Arabidopsis thaliana VIII-1 (Myosin-1)

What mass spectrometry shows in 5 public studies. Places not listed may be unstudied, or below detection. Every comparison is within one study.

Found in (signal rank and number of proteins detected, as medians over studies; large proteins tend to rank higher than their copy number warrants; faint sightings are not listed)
leaf  #1900 of 4300 (1 study)
seedling  #3600 of 5800 (1 study)
whole plant  #4800 of 8400 (2 studies, 4300 to 5400)

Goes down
carbon starvation vs control with carbon, in Arabidopsis thaliana Col-0 plants: 4.5x (n=4)
carbon starvation vs control with carbon, in atg5 knockout, in Arabidopsis thaliana plants: 4.4x (n=4)
nitrogen starvation vs control with nitrogen, in atg5 knockout, in Arabidopsis thaliana plants: 1.9x (n=4)
carbon starvation vs control with carbon, in atg7 knockout, in Arabidopsis thaliana plants: 13x (n=4)

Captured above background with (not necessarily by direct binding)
TurboID-YFP-LTI6b pull-down vs no-bait background control, in cesa3je5, in streptavidin pull-downs from 5-day-old Arabidopsis thaliana whole seedlings: quantified only in je5 LTI6b bait (n=3)